## Dexamethasone (1 µM, 48 h) versus untreated human A549 lung adenocarcinoma cells: protein changes [1-239 of 479]

A549 human lung adenocarcinoma cells were exposed to the synthetic glucocorticoid dexamethasone or left untreated for 48 hours, and whole-cell proteins were compared by label-free mass spectrometry. Dexamethasone activates the glucocorticoid receptor (GR, NR3C1), a ligand-activated transcription factor that induces some genes and represses others, notably inflammatory ones. The study links GR activation in these cells to an increase in cytoplasmic P-bodies, membraneless granules where repressed mRNAs are stored or degraded.

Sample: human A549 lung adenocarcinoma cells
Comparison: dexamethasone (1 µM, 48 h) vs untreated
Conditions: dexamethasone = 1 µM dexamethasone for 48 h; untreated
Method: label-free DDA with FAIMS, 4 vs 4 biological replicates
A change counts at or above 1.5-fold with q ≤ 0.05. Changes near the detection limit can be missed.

Of 4587 proteins compared, 249 were higher and 230 lower in “dexamethasone” than in “untreated”.

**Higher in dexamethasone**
HGD – Homogentisate 1,2-dioxygenase [Q93099]; 19x, 4/4 agree
SUSD2 – Sushi domain-containing protein 2 [Q9UGT4]; 18x, 4/4 agree
FGD4 – FYVE, RhoGEF and PH domain-containing protein 4 [Q96M96]; 16x, 4/4 agree
FKBP5 – Peptidyl-prolyl cis-trans isomerase FKBP5 [Q13451]; 11x, 4/4 agree
CDC42EP3 – Cdc42 effector protein 3 [Q9UKI2]; 11x, 4/4 agree
RGCC – Regulator of cell cycle RGCC [Q9H4X1]; 9.6x, 4/4 agree
CROCC – Rootletin [Q5TZA2]; 9.5x, 4/4 agree
PHLDB2 – Pleckstrin homology-like domain family B member 2 [Q86SQ0]; 8.7x, 4/4 agree
STOM – Stomatin [P27105]; 8.7x, 4/4 agree
PKP2 – Plakophilin-2 [Q99959]; 7.5x, 4/4 agree
ANPEP – Aminopeptidase N [P15144]; 6.6x, 4/4 agree
PLCB4 – 1-phosphatidylinositol 4,5-bisphosphate phosphodiesterase beta-4 [Q15147]; 6.5x, 4/4 agree
PPL – Periplakin [O60437]; 6.3x, 4/4 agree
OTULINL – Inactive ubiquitin thioesterase OTULINL [Q9NUU6]; 5.5x, 4/4 agree
THBD – Thrombomodulin [P07204]; 5.5x, 4/4 agree
TNS4 – Tensin-4 [Q8IZW8]; 5.4x, 4/4 agree
CDA – Cytidine deaminase [P32320]; 4.7x, 4/4 agree
MAP2 – Microtubule-associated protein 2 [P11137]; 4.7x, 4/4 agree
MTSS2 – Protein MTSS 2 [Q765P7]; 4.7x, 4/4 agree
PTK2B – Protein-tyrosine kinase 2-beta [Q14289]; 4.6x, 4/4 agree
RBMXL1 – RNA binding motif protein, X-linked-like-1 [Q96E39]; 4.6x, 4/4 agree
NDRG1 – Protein NDRG1 [Q92597]; 4.6x, 4/4 agree
ACSL1 – Long-chain-fatty-acid--CoA ligase 1 [P33121]; 4.5x, 4/4 agree
VPS52 – Vacuolar protein sorting-associated protein 52 homolog [Q8N1B4]; 4.3x, 4/4 agree
CAVIN2 – Caveolae-associated protein 2 [O95810]; 4.3x, 4/4 agree
FAIM – Fas apoptotic inhibitory molecule 1 [Q9NVQ4]; 4.1x, 4/4 agree
MT2A – Metallothionein-2 [P02795]; 4.1x, 4/4 agree
SARG – Specifically androgen-regulated gene protein [Q9BW04]; 4x, 4/4 agree
NRCAM – Neuronal cell adhesion molecule [Q92823]; 3.9x, 4/4 agree
APOL2 – Apolipoprotein L2 [Q9BQE5]; 3.9x, 4/4 agree
AKAP12 – A-kinase anchor protein 12 [Q02952]; 3.9x, 4/4 agree
MAOA – Amine oxidase [flavin-containing] A [P21397]; 3.9x, 4/4 agree
SLC26A2 – Sulfate transporter [P50443]; 3.8x, 4/4 agree
ATP2B4 – Plasma membrane calcium-transporting ATPase 4 [P23634]; 3.7x, 4/4 agree
NNMT – Nicotinamide N-methyltransferase [P40261]; 3.6x, 4/4 agree
DKK1 – Dickkopf-related protein 1 [O94907]; 3.3x, 4/4 agree
ARRDC1 – Arrestin domain-containing protein 1 [Q8N5I2]; 3.3x, 4/4 agree
TGFBR1 – TGF-beta receptor type-1 [P36897]; 3.3x, 4/4 agree
AGFG2 – Arf-GAP domain and FG repeat-containing protein 2 [O95081]; 3.1x, 4/4 agree
SEC14L2 – SEC14-like protein 2 [O76054]; 3.1x, 4/4 agree
FN1 – Fibronectin [P02751]; 3x, 4/4 agree
ITGA5 – Integrin alpha-5 [P08648]; 3x, 4/4 agree
PTPRM – Receptor-type tyrosine-protein phosphatase mu [P28827]; 2.9x, 4/4 agree
TGM2 – Protein-glutamine gamma-glutamyltransferase 2 [P21980]; 2.9x, 4/4 agree
TBC1D22A – TBC1 domain family member 22A [Q8WUA7]; 2.9x, 3/3 agree
HMGN5 – High mobility group nucleosome-binding domain-containing protein 5 [P82970]; 2.9x, 4/4 agree
RAB3D – Ras-related protein Rab-3D [O95716]; 2.9x, 4/4 agree
IRS2 – Insulin receptor substrate 2 [Q9Y4H2]; 2.8x, 4/4 agree
MACROD1 – ADP-ribose glycohydrolase MACROD1 [Q9BQ69]; 2.8x, 4/4 agree
PLBD2 – Putative phospholipase B-like 2 [Q8NHP8]; 2.8x, 4/4 agree
OXSM – 3-oxoacyl-[acyl-carrier-protein] synthase, mitochondrial [Q9NWU1]; 2.8x, 4/4 agree
ANXA8L1 – Annexin A8-like protein 1 [Q5VT79]; 2.8x, 4/4 agree
MFGE8 – Lactadherin [Q08431]; 2.7x, 4/4 agree
PBXIP1 – Pre-B-cell leukemia transcription factor-interacting protein 1 [Q96AQ6]; 2.7x, 4/4 agree
PRKCD – Protein kinase C delta type [Q05655]; 2.7x, 4/4 agree
NAGLU – Alpha-N-acetylglucosaminidase [P54802]; 2.7x, 4/4 agree
PTRH1 – Peptidyl-tRNA hydrolase [Q86Y79]; 2.6x, 4/4 agree
IQGAP2 – Ras GTPase-activating-like protein IQGAP2 [Q13576]; 2.6x, 4/4 agree
TOM1 – Target of Myb1 membrane trafficking protein [O60784]; 2.6x, 4/4 agree
NAPRT – Nicotinate phosphoribosyltransferase [Q6XQN6]; 2.6x, 4/4 agree
SNCG – Gamma-synuclein [O76070]; 2.6x, 4/4 agree
TBC1D8 – TBC1 domain family member 8 [O95759]; 2.6x, 4/4 agree
SLC16A3 – Monocarboxylate transporter 4 [O15427]; 2.5x, 4/4 agree
NAV2 – Neuron navigator 2 [Q8IVL1]; 2.5x, 4/4 agree
DNAJC5 – DnaJ homolog subfamily C member 5 [Q9H3Z4]; 2.5x, 4/4 agree
AHNAK – Neuroblast differentiation-associated protein AHNAK [Q09666]; 2.5x, 4/4 agree
SELENBP1 – Methanethiol oxidase [Q13228]; 2.5x, 4/4 agree
ATP1A1 – Sodium/potassium-transporting ATPase subunit alpha-1 [P05023]; 2.5x, 4/4 agree
SLC25A16 – Solute carrier family 25 member 16 [P16260]; 2.5x, 4/4 agree
HPCAL1 – Hippocalcin-like protein 1 [P37235]; 2.5x, 4/4 agree
TPP1 – Tripeptidyl-peptidase 1 [O14773]; 2.4x, 4/4 agree
ALPP – Alkaline phosphatase, placental type [P05187]; 2.4x, 4/4 agree
CDR2L – Cerebellar degeneration-related protein 2-like [Q86X02]; 2.4x, 4/4 agree
CALD1 – Caldesmon [Q05682]; 2.4x, 4/4 agree
SVIL – Supervillin [O95425]; 2.4x, 4/4 agree
PRKAG2 – 5'-AMP-activated protein kinase subunit gamma-2 [Q9UGJ0]; 2.4x, 4/4 agree
FCHO2 – F-BAR domain only protein 2 [Q0JRZ9]; 2.4x, 4/4 agree
PTPN12 – Tyrosine-protein phosphatase non-receptor type 12 [Q05209]; 2.4x, 4/4 agree
PALM2AKAP2 – PALM2-AKAP2 fusion protein [Q9Y2D5]; 2.3x, 4/4 agree
ACTR1B – Beta-centractin [P42025]; 2.3x, 4/4 agree
PYGB – Glycogen phosphorylase, brain form [P11216]; 2.3x, 4/4 agree
STBD1 – Starch-binding domain-containing protein 1 [O95210]; 2.3x, 4/4 agree
S100B – Protein S100-B [P04271]; 2.2x, 4/4 agree
COQ8B – Atypical kinase COQ8B, mitochondrial [Q96D53]; 2.2x, 4/4 agree
SNX8 – Sorting nexin-8 [Q9Y5X2]; 2.2x, 4/4 agree
ERGIC1 – Endoplasmic reticulum-Golgi intermediate compartment protein 1 [Q969X5]; 2.2x, 4/4 agree
CDKN1C – Cyclin-dependent kinase inhibitor 1C [P49918]; 2.2x, 4/4 agree
BDH2 – Dehydrogenase/reductase SDR family member 6 [Q9BUT1]; 2.2x, 4/4 agree
EVPL – Envoplakin [Q92817]; 2.2x, 4/4 agree
NIBAN2 – Protein Niban 2 [Q96TA1]; 2.2x, 4/4 agree
HSPB1 – Heat shock protein beta-1 [P04792]; 2.2x, 4/4 agree
CCDC80 – Coiled-coil domain-containing protein 80 [Q76M96]; 2.2x, 4/4 agree
DCXR – L-xylulose reductase [Q7Z4W1]; 2.2x, 4/4 agree
TMEM164 – Transmembrane protein 164 [Q5U3C3]; 2.2x, 4/4 agree
LIPA – Lysosomal acid lipase/cholesteryl ester hydrolase [P38571]; 2.2x, 4/4 agree
DHCR24 – Delta(24)-sterol reductase [Q15392]; 2.2x, 4/4 agree
PDLIM1 – PDZ and LIM domain protein 1 [O00151]; 2.2x, 4/4 agree
TBC1D2B – TBC1 domain family member 2B [Q9UPU7]; 2.1x, 4/4 agree
CEBPB – CCAAT/enhancer-binding protein beta [P17676]; 2.1x, 4/4 agree
HPGD – 15-hydroxyprostaglandin dehydrogenase [NAD(+)] [P15428]; 2.1x, 4/4 agree
CYB5A – Cytochrome b5 [P00167]; 2.1x, 4/4 agree
KNSTRN – Small kinetochore-associated protein [Q9Y448]; 2.1x, 4/4 agree
FARP1 – FERM, ARHGEF and pleckstrin domain-containing protein 1 [Q9Y4F1]; 2.1x, 4/4 agree
CAV1 – Caveolin-1 [Q03135]; 2.1x, 4/4 agree
POGLUT2 – Protein O-glucosyltransferase 2 [Q6UW63]; 2.1x, 4/4 agree
IL18 – Interleukin-18 [Q14116]; 2.1x, 4/4 agree
ATP1B3 – Sodium/potassium-transporting ATPase subunit beta-3 [P54709]; 2.1x, 4/4 agree
SQOR – Sulfide:quinone oxidoreductase, mitochondrial [Q9Y6N5]; 2.1x, 4/4 agree
TFPI – Tissue factor pathway inhibitor [P10646]; 2x, 4/4 agree
ATP1B1 – Sodium/potassium-transporting ATPase subunit beta-1 [P05026]; 2x, 4/4 agree
EPG5 – Ectopic P granules protein 5 homolog [Q9HCE0]; 2x, 4/4 agree
MGLL – Monoglyceride lipase [Q99685]; 2x, 4/4 agree
ALDH3B1 – Aldehyde dehydrogenase family 3 member B1 [P43353]; 2x, 4/4 agree
ACOT8 – Acyl-coenzyme A thioesterase 8 [O14734]; 2x, 4/4 agree
FAM234A – Protein FAM234A [Q9H0X4]; 2x, 4/4 agree
CD38 – ADP-ribosyl cyclase/cyclic ADP-ribose hydrolase 1 [P28907]; 2x, 4/4 agree
STRA6 – Receptor for retinol uptake STRA6 [Q9BX79]; 2x, 4/4 agree
NBEAL2 – Neurobeachin-like protein 2 [Q6ZNJ1]; 2x, 4/4 agree

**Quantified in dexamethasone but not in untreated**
ANGPTL4 – Angiopoietin-related protein 4 [Q9BY76]; 4/4 replicates
ERRFI1 – ERBB receptor feedback inhibitor 1 [Q9UJM3]; 4/4 replicates

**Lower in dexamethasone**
NFKB2 – Nuclear factor NF-kappa-B p100 subunit [Q00653]; 9.8x, 4/4 agree
CYP24A1 – 1,25-dihydroxyvitamin D(3) 24-hydroxylase, mitochondrial [Q07973]; 9.3x, 3/3 agree
ECT2 – Protein ECT2 [Q9H8V3]; 8.4x, 4/4 agree
TK1 – Thymidine kinase, cytosolic [P04183]; 7.1x, 4/4 agree
NCAPD3 – Condensin-2 complex subunit D3 [P42695]; 7x, 4/4 agree
HMMR – Hyaluronan mediated motility receptor [O75330]; 6.6x, 3/3 agree
TYMS – Thymidylate synthase [P04818]; 6.1x, 4/4 agree
CCNB1 – G2/mitotic-specific cyclin-B1 [P14635]; 6.1x, 4/4 agree
FANCD2 – Fanconi anemia group D2 protein [Q9BXW9]; 5.9x, 4/4 agree
NR0B1 – Nuclear receptor subfamily 0 group B member 1 [P51843]; 5.9x, 4/4 agree
LRRC8C – Volume-regulated anion channel subunit LRRC8C [Q8TDW0]; 4.9x, 3/3 agree
MASTL – Serine/threonine-protein kinase greatwall [Q96GX5]; 4.5x, 4/4 agree
WDHD1 – WD repeat and HMG-box DNA-binding protein 1 [O75717]; 4.2x, 4/4 agree
NUF2 – Kinetochore protein Nuf2 [Q9BZD4]; 4.1x, 4/4 agree
SPINT2 – Kunitz-type protease inhibitor 2 [O43291]; 4x, 4/4 agree
MBD3 – Methyl-CpG-binding domain protein 3 [O95983]; 4x, 4/4 agree
GFPT2 – Glutamine--fructose-6-phosphate aminotransferase [isomerizing] 2 [O94808]; 4x, 4/4 agree
WDR76 – WD repeat-containing protein 76 [Q9H967]; 3.9x, 3/3 agree
UBE2S – Ubiquitin-conjugating enzyme E2 S [Q16763]; 3.9x, 4/4 agree
ISYNA1 – Inositol-3-phosphate synthase 1 [Q9NPH2]; 3.9x, 4/4 agree
CDCA8 – Borealin [Q53HL2]; 3.8x, 2/2 agree
HELLS – Lymphoid-specific helicase [Q9NRZ9]; 3.8x, 4/4 agree
FANCI – Fanconi anemia group I protein [Q9NVI1]; 3.7x, 4/4 agree
UBE2C – Ubiquitin-conjugating enzyme E2 C [O00762]; 3.7x, 4/4 agree
ADGRG1 – Adhesion G-protein coupled receptor G1 [Q9Y653]; 3.7x, 4/4 agree
TOP2A – DNA topoisomerase 2-alpha [P11388]; 3.6x, 4/4 agree
RFTN1 – Raftlin [Q14699]; 3.6x, 3/3 agree
MKLN1 – Muskelin [Q9UL63]; 3.6x, 4/4 agree
SYNJ2 – Synaptojanin-2 [O15056]; 3.6x, 4/4 agree
SLC4A7 – Sodium bicarbonate cotransporter 3 [Q9Y6M7]; 3.5x, 4/4 agree
GAMT – Guanidinoacetate N-methyltransferase [Q14353]; 3.4x, 4/4 agree
TACC3 – Transforming acidic coiled-coil-containing protein 3 [Q9Y6A5]; 3.4x, 3/3 agree
BUB1B – Mitotic checkpoint serine/threonine-protein kinase BUB1 beta [O60566]; 3.3x, 4/4 agree
SMAD3 – Mothers against decapentaplegic homolog 3 [P84022]; 3.3x, 4/4 agree
NDE1 – Nuclear distribution protein nudE homolog 1 [Q9NXR1]; 3.3x, 4/4 agree
NR3C1 – Glucocorticoid receptor [P04150]; 3.2x, 4/4 agree
RTN3 – Reticulon-3 [O95197]; 3.2x, 2/2 agree
SERPINE2 – Glia-derived nexin [P07093]; 3.2x, 4/4 agree
GRAMD1B – Protein Aster-B [Q3KR37]; 3.1x, 4/4 agree
SH3PXD2B – SH3 and PX domain-containing protein 2B [A1X283]; 3.1x, 4/4 agree
HAUS8 – HAUS augmin-like complex subunit 8 [Q9BT25]; 3x, 4/4 agree
KIFC1 – Kinesin-like protein KIFC1 [Q9BW19]; 3x, 2/2 agree
MTRR – Methionine synthase reductase [Q9UBK8]; 3x, 4/4 agree
PBK – Lymphokine-activated killer T-cell-originated protein kinase [Q96KB5]; 3x, 4/4 agree
DIAPH3 – Protein diaphanous homolog 3 [Q9NSV4]; 3x, 4/4 agree
DLGAP5 – Disks large-associated protein 5 [Q15398]; 3x, 4/4 agree
CDK6 – Cyclin-dependent kinase 6 [Q00534]; 3x, 4/4 agree
NSD2 – Histone-lysine N-methyltransferase NSD2 [O96028]; 2.9x, 4/4 agree
UBE2T – Ubiquitin-conjugating enzyme E2 T [Q9NPD8]; 2.9x, 4/4 agree
USP11 – Ubiquitin carboxyl-terminal hydrolase 11 [P51784]; 2.9x, 4/4 agree
TPX2 – Targeting protein for Xklp2 [Q9ULW0]; 2.9x, 4/4 agree
TFAP2B – Transcription factor AP-2-beta [Q92481]; 2.9x, 4/4 agree
SQSTM1 – Sequestosome-1 [Q13501]; 2.8x, 4/4 agree
CAPZA2 – F-actin-capping protein subunit alpha-2 [P47755]; 2.8x, 4/4 agree
KIF20A – Kinesin-like protein KIF20A [O95235]; 2.7x, 4/4 agree
NSMCE4A – Non-structural maintenance of chromosomes element 4 homolog A [Q9NXX6]; 2.7x, 4/4 agree
POLE – DNA polymerase epsilon catalytic subunit A [Q07864]; 2.6x, 4/4 agree
DOCK10 – Dedicator of cytokinesis protein 10 [Q96BY6]; 2.6x, 4/4 agree
SUZ12 – Polycomb protein SUZ12 [Q15022]; 2.6x, 4/4 agree
KIF3C – Kinesin-like protein KIF3C [O14782]; 2.6x, 3/3 agree
MYO10 – Unconventional myosin-X [Q9HD67]; 2.6x, 4/4 agree
SYNM – Synemin [O15061]; 2.6x, 4/4 agree
NCAPG2 – Condensin-2 complex subunit G2 [Q86XI2]; 2.6x, 4/4 agree
LMCD1 – LIM and cysteine-rich domains protein 1 [Q9NZU5]; 2.5x, 4/4 agree
RPUSD2 – Pseudouridylate synthase RPUSD2 [Q8IZ73]; 2.5x, 4/4 agree
RRM2 – Ribonucleoside-diphosphate reductase subunit M2 [P31350]; 2.4x, 4/4 agree
MAPRE2 – Microtubule-associated protein RP/EB family member 2 [Q15555]; 2.4x, 4/4 agree
USP3 – Ubiquitin carboxyl-terminal hydrolase 3 [Q9Y6I4]; 2.3x, 4/4 agree
RDH10 – Retinol dehydrogenase 10 [Q8IZV5]; 2.3x, 4/4 agree
KIF11 – Kinesin-like protein KIF11 [P52732]; 2.3x, 4/4 agree
CEP55 – Centrosomal protein of 55 kDa [Q53EZ4]; 2.3x, 4/4 agree
UAP1L1 – UDP-N-acetylhexosamine pyrophosphorylase-like protein 1 [Q3KQV9]; 2.3x, 4/4 agree
TFPI2 – Tissue factor pathway inhibitor 2 [P48307]; 2.3x, 4/4 agree
POLA1 – DNA polymerase alpha catalytic subunit [P09884]; 2.3x, 4/4 agree
AFAP1L2 – Actin filament-associated protein 1-like 2 [Q8N4X5]; 2.3x, 4/4 agree
POLA2 – DNA polymerase alpha subunit B [Q14181]; 2.3x, 4/4 agree
RENBP – N-acylglucosamine 2-epimerase [P51606]; 2.2x, 4/4 agree
CCDC134 – Coiled-coil domain-containing protein 134 [Q9H6E4]; 2.2x, 2/2 agree
ALG5 – Dolichyl-phosphate beta-glucosyltransferase [Q9Y673]; 2.2x, 4/4 agree
CBS – Cystathionine beta-synthase [P35520]; 2.2x, 4/4 agree
AXL – Tyrosine-protein kinase receptor UFO [P30530]; 2.2x, 4/4 agree
SAC3D1 – SAC3 domain-containing protein 1 [A6NKF1]; 2.2x, 4/4 agree
CALB2 – Calretinin [P22676]; 2.2x, 4/4 agree
TIMELESS – Protein timeless homolog [Q9UNS1]; 2.2x, 4/4 agree
PFKFB3 – 6-phosphofructo-2-kinase/fructose-2,6-bisphosphatase 3 [Q16875]; 2.2x, 4/4 agree
CMIP – C-Maf-inducing protein [Q8IY22]; 2.2x, 4/4 agree
NBAS – NBAS subunit of NRZ tethering complex [A2RRP1]; 2.2x, 4/4 agree
FAM107B – Protein FAM107B [Q9H098]; 2.2x, 4/4 agree
SLC7A11 – Cystine/glutamate transporter [Q9UPY5]; 2.2x, 4/4 agree
KIF4A – Chromosome-associated kinesin KIF4A [O95239]; 2.2x, 4/4 agree
HIRIP3 – HIRA-interacting protein 3 [Q9BW71]; 2.1x, 2/2 agree
UNG – Uracil-DNA glycosylase [P13051]; 2.1x, 4/4 agree
BICC1 – Protein bicaudal C homolog 1 [Q9H694]; 2.1x, 4/4 agree
DHRS3 – Short-chain dehydrogenase/reductase 3 [O75911]; 2.1x, 4/4 agree
LSM14B – Protein LSM14 homolog B [Q9BX40]; 2.1x, 4/4 agree
SLC12A2 – Solute carrier family 12 member 2 [P55011]; 2.1x, 4/4 agree
MKI67 – Proliferation marker protein Ki-67 [P46013]; 2.1x, 4/4 agree
CA8 – Carbonic anhydrase-related protein [P35219]; 2.1x, 4/4 agree
GSDMD – Gasdermin-D [P57764]; 2x, 4/4 agree
ANLN – Anillin [Q9NQW6]; 2x, 4/4 agree
PCNA – Proliferating cell nuclear antigen [P12004]; 2x, 4/4 agree
CDCA2 – Cell division cycle-associated protein 2 [Q69YH5]; 2x, 4/4 agree
USP22 – Ubiquitin carboxyl-terminal hydrolase 22 [Q9UPT9]; 2x, 4/4 agree
ATAD2 – ATPase family AAA domain-containing protein 2 [Q6PL18]; 2x, 4/4 agree
TBC1D4 – TBC1 domain family member 4 [O60343]; 2x, 4/4 agree
IGSF3 – Immunoglobulin superfamily member 3 [O75054]; 2x, 4/4 agree
DNMT1 – DNA (cytosine-5)-methyltransferase 1 [P26358]; 2x, 4/4 agree
POU2F1 – POU domain, class 2, transcription factor 1 [P14859]; 2x, 4/4 agree
ERCC6L – DNA excision repair protein ERCC-6-like [Q2NKX8]; 2x, 4/4 agree
BAZ1A – Bromodomain adjacent to zinc finger domain protein 1A [Q9NRL2]; 1.9x, 4/4 agree
SMC4 – Structural maintenance of chromosomes protein 4 [Q9NTJ3]; 1.9x, 4/4 agree
MET – Hepatocyte growth factor receptor [P08581]; 1.9x, 4/4 agree
UBXN7 – UBX domain-containing protein 7 [O94888]; 1.9x, 4/4 agree
SMAD2 – Mothers against decapentaplegic homolog 2 [Q15796]; 1.9x, 4/4 agree
UBR7 – Putative E3 ubiquitin-protein ligase UBR7 [Q8N806]; 1.9x, 4/4 agree
CHAF1B – Chromatin assembly factor 1 subunit B [Q13112]; 1.9x, 4/4 agree
POLD1 – DNA polymerase delta catalytic subunit [P28340]; 1.9x, 4/4 agree

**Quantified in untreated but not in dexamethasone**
MAD2L1 – Mitotic spindle assembly checkpoint protein MAD2A [Q13257]; 4/4 replicates
CDCA5 – Sororin [Q96FF9]; 4/4 replicates

Well-known glucocorticoid-induced genes rise, including FKBP5, metallothionein MT2A, thrombomodulin and CDC42EP3, while ANGPTL4 and ERRFI1 were detected only in treated cells. The decreases are dominated by DNA replication and mitosis proteins (TK1, TYMS, CCNB1, TOP2A, NUF2, UBE2C), pointing to slower proliferation under dexamethasone rather than changes in specific pathways alone. The fall in NFKB2 fits the known anti-inflammatory repression of NF-kappa-B signalling by GR.